== Mus musculus Nucleolar complex protein 3 homolog (Noc3l) ==

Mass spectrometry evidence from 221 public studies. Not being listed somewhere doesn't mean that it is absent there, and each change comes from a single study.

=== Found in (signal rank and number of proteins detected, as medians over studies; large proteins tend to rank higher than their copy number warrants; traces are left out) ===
- spermatocytes  #380 of 7000 (1 study)
- small intestine  #1100 of 6900 (1 study)
- muscle stem cells  #1000 of 5900 (2 studies, 170 to 1900)
- E0771 cells  #1000 of 6000 (1 study)
- intestinal epithelial cells  #1100 of 7300 (1 study)
- MH22a cells  #1100 of 6300 (1 study)
- CGR8 cells  #1100 of 6000 (1 study)
- spermatogonia  #1100 of 5900 (2 studies, 210 to 2100)
- B16-F10 cells  #1300 of 7400 (1 study)
- LLC cells  #1200 of 5500 (1 study)
- lymph node T cells  #1400 of 7000 (1 study)
- gastruloids  #1300 of 5000 (1 study)
- embryo head  #1500 of 7400 (1 study)
- LM3 cells  #1500 of 5800 (1 study)
- embryonic stem cells  #1400 of 5000 (23 studies, middle half 1100 to 1800)
- CD8+ T cells  #1600 of 6700 (12 studies, middle half 1200 to 2900)
- blood progenitor cells  #1800 of 8300 (1 study)
- Th17 cells  #1500 of 4600 (2 studies, 990 to 2000)
- J774A.1 cells  #1700 of 5900 (1 study)
- pluripotent stem cells  #1900 of 7000 (1 study)
- RAW264.7 cells  #1700 of 5500 (2 studies, 1100 to 2300)
- immortalized macrophages  #1600 of 4900 (1 study)
- Th2 cells  #2000 of 7200 (2 studies, 1900 to 2100)
- Hepa 1-6 cells  #1900 of 6100 (2 studies, 1000 to 2800)
- activated B cells  #2200 of 7800 (2 studies, 1500 to 2800)
- Neuro-2a cells  #2100 of 7200 (2 studies, 1800 to 2400)
- mIMCD-3 cells  #1700 of 4700 (1 study)
- intestinal organoids  #1700 of 4600 (3 studies, 1100 to 3100)
- embryo  #1900 of 5700 (1 study)
- primary myoblasts  #1700 of 4100 (1 study)
- T-cell blasts  #1700 of 4100 (1 study)
- Ba/F3 cells  #2000 of 5300 (2 studies, 1900 to 2000)
- IMG microglial cells  #2400 of 7700 (2 studies)
- BMA3.1A7 cells  #2000 of 5500 (1 study)
- anterior presomitic mesoderm  #2400 of 7500 (1 study)
- B16 cells  #2100 of 5600 (1 study)
- head  #2100 of 5800 (1 study)
- MEF cells  #2000 of 5100 (1 study)
- Pfa1 cells  #1800 of 4100 (1 study)
- muscle satellite cells  #1500 of 2700 (1 study)
- Pfa1 embryonic fibroblasts  #1500 of 2800 (1 study)
- NIH-3T3 cells  #2200 of 5700 (5 studies, 1600 to 2800)
- embryonic fibroblasts  #2300 of 6400 (14 studies, middle half 1800 to 3600)
- immortalized bone marrow-derived macrophages  #2000 of 4800 (4 studies, 1100 to 2500)
- cortical neurons  #2300 of 6000 (3 studies, 590 to 3200)
- ML-1 cells  #2500 of 7000 (1 study)
- AML cells  #2200 of 5600 (1 study)
- T cells  #2400 of 6100 (3 studies, 2100 to 2400)
- ileum  #2400 of 6100 (1 study)
- cytotoxic T cells  #2500 of 6600 (5 studies, 2300 to 3100)
- BV-2 cells  #2400 of 6100 (4 studies, 1500 to 2700)
- somites  #2700 of 7500 (1 study)
- fetal liver HSPCs  #1900 of 3800 (1 study)
- posterior presomitic mesoderm  #2700 of 7400 (1 study)
- fibroblasts  #2500 of 6400 (2 studies, 2300 to 2800)
- colon epithelial cells  #2600 of 6800 (3 studies, 2100 to 4300)
- NSC-34 cells  #2500 of 6300 (1 study)
- pre-B cells  #1800 of 3100 (1 study)
- preCFU-E bone marrow progenitors  #2100 of 4400 (1 study)
- calvarial osteoblasts  #2300 of 4800 (1 study)
- retinal progenitor cells  #2300 of 4700 (1 study)
- AML12 cells  #2500 of 5600 (2 studies, 1900 to 3100)
- hepatocytes  #2900 of 7100 (2 studies, 2500 to 3200)
- spinal cord neural stem cells  #2500 of 5400 (1 study)
- round spermatids  #2700 of 6100 (2 studies, 2500 to 2900)
- Hoxb8 progenitor cells  #2400 of 4800 (1 study)
- activated CD4+ T cells  #2400 of 4600 (2 studies, 2300 to 2500)
- N9 microglia  #2800 of 6300 (1 study)
- neural stem cells  #2900 of 6500 (2 studies, 2700 to 3100)
- MutuDC cells  #2900 of 6400 (1 study)
- Hoxb8-derived macrophages  #2600 of 5100 (2 studies, 1100 to 4200)
- C2C12 cells  #3200 of 7200 (1 study)
- B cells  #3200 of 7000 (2 studies, 2000 to 4300)
- naive CD8+ T cells  #2600 of 4700 (2 studies, 2200 to 3000)
- bEnd.3 cells  #2900 of 5600 (1 study)
- hepatoma cells  #3600 of 8600 (1 study)
- Y1 cells  #2200 of 3400 (1 study)
- lung adenocarcinoma cells  #2900 of 5500 (1 study)
- distal colon  #3000 of 6000 (1 study)
- hematopoietic progenitor cells  #3200 of 6600 (1 study)
- naive CD4+ T cells  #2700 of 4500 (1 study)
- spleen B cells  #3100 of 5900 (2 studies, 3000 to 3200)
- cancer-associated fibroblasts  #3000 of 5500 (1 study)
- CLU177 cells  #2700 of 4100 (1 study)
- bone marrow inflammatory monocytes  #3400 of 6700 (1 study)
- skin fibroblasts  #3100 of 5400 (1 study)
- proximal colon  #3200 of 5900 (1 study)
- small cell lung cancer cells  #3200 of 5700 (1 study)
- blastocyst  #2800 of 4400 (3 studies, 1700 to 3200)
- CD4+ T cells  #3600 of 7100 (5 studies, 2300 to 3700)
- pericytes  #3100 of 5000 (1 study)
- jejunum  #3800 of 7600 (2 studies, 2000 to 5700)
- thymus  #3900 of 7900 (2 studies, 3700 to 4200)
- spleen  #3900 of 7800 (8 studies, middle half 3500 to 4300)
- colon epithelium (Mus musculus with Citrobacter rodentium)  #3700 of 6300 (1 study)
- colon  #4400 of 8800 (3 studies, 2100 to 6200)
- lung  #4300 of 8400 (3 studies, 3000 to 4600)
- kidney tubules  #3500 of 5600 (1 study)
- bone marrow-derived macrophages  #3900 of 7000 (2 studies, 3600 to 4300)
- cardiac outflow tract  #3700 of 6200 (1 study)
- liver  #4200 of 7900 (5 studies, 3100 to 6700)
- pancreatic cancer organoids  #3400 of 5100 (1 study)
- marginal zone B cells  #3400 of 4900 (1 study)
- splenic marginal zone B cells  #3400 of 4900 (1 study)
- γδT17 cells  #3800 of 6100 (1 study)
- testis  #4800 of 8900 (2 studies, 3400 to 6200)
- mammary xenograft tumor (Homo sapiens with Mus musculus)  #4600 of 8100 (1 study)
- tenocytes  #4100 of 6200 (1 study)
- pancreas  #4600 of 7400 (2 studies, 3900 to 5400)
- large intestine  #4700 of 7300 (1 study)
- lung fibroblasts  #4600 of 7100 (1 study)
- MIN6 cells  #5100 of 8300 (1 study)
- spinal cord stem cell cultures  #5000 of 7700 (1 study)
- spinal cord macrophages  #5200 of 8400 (1 study)
- kidney  #5300 of 8200 (3 studies, 3800 to 7100)

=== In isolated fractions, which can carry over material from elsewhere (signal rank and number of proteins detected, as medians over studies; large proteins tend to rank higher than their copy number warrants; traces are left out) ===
- pluripotent stem cells, chromatin  #410 of 5600 (1 study)
- C2C12 cells, nucleus  #540 of 5800 (1 study)
- embryonic stem cells, nucleus  #500 of 4900 (2 studies, 370 to 620)
- embryonic stem cells, chromatin  #460 of 3500 (5 studies, 140 to 560)
- embryonic stem cells, mitotic chromosomes  #580 of 3100 (1 study)
- early differentiated embryonic stem cells, chromatin  #1100 of 4200 (1 study)
- mesothelial cells, membranes  #1500 of 6000 (1 study)

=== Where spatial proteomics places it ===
- nucleus, non-chromatin  E14TG2a cells
- nucleus  RAW264.7 cells

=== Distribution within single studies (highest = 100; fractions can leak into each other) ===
- BV-2 cells 100, microglia 36, cultured microglia 5
- fractions of neural stem cells: nucleus 100, whole 36, cytosol 12

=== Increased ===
- 8-cell embryo vs 4-cell embryo, in mouse oocytes and preimplantation embryos: 3-fold (n=3)
- LPS + IL-4 stimulation vs naive, in primary B cells from mouse lymph nodes, activated in culture: 13-fold (n=3)
- activated vs naive, in primary B cells from mouse lymph nodes: 9-fold (n=3)
- LPS and IL-4 (24 h) vs naive, in CD19+ B cells sorted from lymph nodes of adult C57BL/6 mice: 5.2-fold (n=3)
- TLR9 ligand added vs none, in wild-type B cells stimulated with anti-IgM and anti-CD40, in splenic CD23+ B cells from mice, purified and stimulated in vitro: 1.5-fold (n=4)
- TLR9 ligand added vs none, in Rock1 knockout B cells stimulated with anti-IgM and anti-CD40, in splenic CD23+ B cells from mice, purified and stimulated in vitro: 1.5-fold (n=4)
- anti-CD40 (40 h) vs naive, in B cells purified from lymph nodes of adult C57BL/6 mice: 2.1-fold (n=3)
- anti-CD40 + IL-4 (40 h) vs naive, in B cells purified from lymph nodes of adult C57BL/6 mice: 4.6-fold (n=3)
- anti-IgM (40 h) vs naive, in B cells purified from lymph nodes of adult C57BL/6 mice: 3.9-fold (n=3)
- anti-IgM + anti-CD40 (40 h) vs naive, in B cells purified from lymph nodes of adult C57BL/6 mice: 5-fold (n=3); this study has 2 more such comparisons
- blastocyst vs full-grown oocyte, in blastocysts from C57BL/6J female x PWK/PhJ male mice, cultured in vitro from 8-cell embryos vs full-grown oocytes of C57BL/6J female mice: quantified only in Blastocyst (n=2)
- leukemia with heterozygous mutant IL7R vs control pro/pre-B cells, in sorted CD45-intermediate B220-intermediate IgM-negative pro- and pre-B cell precursors from bone marrow of mice: 2.6-fold (n=3)
- leukemia with homozygous mutant IL7R vs control pro/pre-B cells, in sorted CD45-intermediate B220-intermediate IgM-negative pro- and pre-B cell precursors from bone marrow of mice: 2.8-fold (n=3)
- CD3/CD28 activation for 24 h vs non-stimulated, empty vector, in primary CD4+ T cells from mice transduced with an empty vector: 2.2-fold (n=4)
- CD3/CD28 activation for 48 h vs non-stimulated, empty vector, in primary CD4+ T cells from mice transduced with an empty vector: 2.4-fold (n=4)
- CD3/CD28 stimulation for 48 h vs not stimulated, Foxk1 knockout, in CD8+ T cells from wild-type mice: 2.3-fold (n=4)
- wild-type C. rodentium-attached cells (6 dpi) vs uninfected, in EpCAM+ colonic epithelial cells sorted from distal colon of C57BL/6 mice: 1.7-fold (n=3)
- CRM12 C. rodentium-attached cells (6 dpi) vs uninfected, in EpCAM+ colonic epithelial cells sorted from distal colon of C57BL/6 mice: 1.8-fold (n=3)
- CYLD-deficient vs wild-type, day 3 of reprogramming, in mouse embryonic fibroblasts and early iPSC colonies during reprogramming with Yamanaka factors: 1.6-fold (n=3)
- CYLD-deficient vs wild-type, day 4 of reprogramming, in mouse embryonic fibroblasts and early iPSC colonies during reprogramming with Yamanaka factors: 2.1-fold (n=3)
- day 3 vs day 0 of reprogramming, wild-type, in mouse embryonic fibroblasts and early iPSC colonies during reprogramming with Yamanaka factors: 2-fold (n=3)
- day 3 vs day 0 of reprogramming, CYLD-deficient, in mouse embryonic fibroblasts and early iPSC colonies during reprogramming with Yamanaka factors: 1.8-fold (n=3)
- wild-type Citrobacter rodentium infection vs uninfected, in intestinal epithelial cells isolated from the colon of mice: 2.7-fold (n=2)
- ischemia-reperfusion injury vs sham, both on control diet, in kidney of male mice: 2.8-fold (n=3)
- liver-specific Lonp1 knockout vs wild type, in liver of mice: 1.7-fold (n=3)
- 24 h activation with anti-CD3/CD28 vs resting, young mice, in naive CD4+ T cells purified from spleens of mice: 21-fold (n=3)
- cycloheximide vs control, in mouse NIH/3T3 fibroblasts: 2.3-fold (n=4)
- siRNA knockdown vs negative control siRNA, in cultured NG2-positive pericytes from mouse skin: 1.5-fold (n=3)
- Ddx41 KI/KI knock-in vs wild type, in retina of mice: 2-fold (n=3)
- round spermatids vs late diplotene spermatocytes, in sorted male germ cells from mouse testis: 2.2-fold (n=3)

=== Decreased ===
- MYCi361 vs untreated, both activated, in primary B cells from mouse lymph nodes: 1.5-fold (n=3)
- Compound 27 Elovl1 inhibitor (7 days) vs vehicle, in membrane fraction of bone marrow cells from INR leukemic mice co-cultured with bone marrow endothelial cells: 1.7-fold (n=3)
- C. rodentium-attached vs non-attached cells, wild-type infection at 6 dpi, in EpCAM+ colonic epithelial cells sorted from distal colon of C57BL/6 mice: 2-fold (n=3)
- C. rodentium-attached vs non-attached cells, CRM12 infection at 6 dpi, in EpCAM+ colonic epithelial cells sorted from distal colon of C57BL/6 mice: 1.6-fold (n=3)
- NOD vs B6 strain background, in mouse embryonic stem cell lines cultured in 2i medium without feeders: 1.6-fold (n=9)
- 2i + LIF medium vs serum + LIF medium, in chromatin purified by SPACE from 46C mouse embryonic stem cells: 2.8-fold (n=2)
- 120 h vs 0 h, in mouse embryonic stem cell-derived gastruloids: 1.6-fold (n=3)
- transfected Kdo2-lipid A (1 ng/mL, 24 h) vs untreated, in immortalized bone-marrow-derived macrophages from mice: 3.7-fold (n=3)
- Pam3CSK4 priming then transfected lipid IVa vs untreated, in immortalized bone-marrow-derived macrophages from mice: 3.5-fold (n=3)
- differentiated enterocyte-like state (Wnt inhibition with IWP-2) vs crypt-like state (Wnt stimulation with CHIR99021), in mini-gut organoids grown from mouse Lgr5+ intestinal stem cells in Matrigel: 2.8-fold (n=3)
- differentiated (Wnt inhibition, IWP-2) vs crypt-like (Wnt stimulation, CHIR99021), in mini-gut organoids grown in Matrigel from mouse Lgr5+ intestinal stem cells: 3.6-fold (n=3)
- high-fat diet vs normal chow diet, in liver of mice: 1.8-fold (n=8)
- Neisseria OMVs (50 µg/mL, 24 h) vs PBS, in mouse macrophages in culture: 2.1-fold (n=3)
- LPS (100 ng/ml, 24 h) vs untrained, in macrophages differentiated in culture from mouse Hoxb8 progenitors with M-CSF: 1.8-fold (n=4)
- poly(I:C) (10 µg/ml, 24 h) vs untrained, in macrophages differentiated in culture from mouse Hoxb8 progenitors with M-CSF: 1.7-fold (n=4)
- IgE and IL-4 vs untreated, in cultured primary mouse mast cells: 1.7-fold (n=4)
- IFN-γ and LPS (24 h) vs untreated, in mouse RAW264.7 macrophage cell line: 3-fold (n=3, technical repeats)
- early pachytene vs zygotene spermatocytes, in sorted male germ cells from mouse testis: 2.5-fold (n=3)
- early diplotene vs late pachytene spermatocytes, in sorted male germ cells from mouse testis: 3.3-fold (n=3)

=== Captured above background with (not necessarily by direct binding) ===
- BirA*-Roquin-1 pull-down vs BirA* alone, in streptavidin pull-downs of BirA*-fusion proximity labeling in mouse embryonic fibroblasts (MEFs): 5.8-fold (n=4)
- POLE3-TurboID pull-down vs control, in streptavidin pull-downs of biotinylated proteins from S-phase synchronized mouse NIH3T3 cells: quantified only in POLE3 (n=2)
- FLAG-Trnp1 pull-down vs untagged Trnp1 control, in anti-FLAG pull-downs from nuclear extracts of mouse P19 cells expressing Trnp1: 2-fold (n=3)

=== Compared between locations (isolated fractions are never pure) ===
- nucleus vs whole cell input, in mouse neural stem cells: 2.4-fold higher (n=4)
- nucleus vs cytosol, in mouse neural stem cells: 5.9-fold higher (n=4)
- pDC vs cDC2, in Mus musculus: 2.4-fold lower (n=4)
- preCFU-E vs preMegE, both wild type, in Mus musculus: 3.1-fold higher (n=3)
- TIS vs parental cell lysate, in Mus musculus T-cell blasts: 6.1-fold lower (n=3)
- exosomes vs parental cell lysate, in Mus musculus T-cell blasts: 2.1-fold lower (n=3)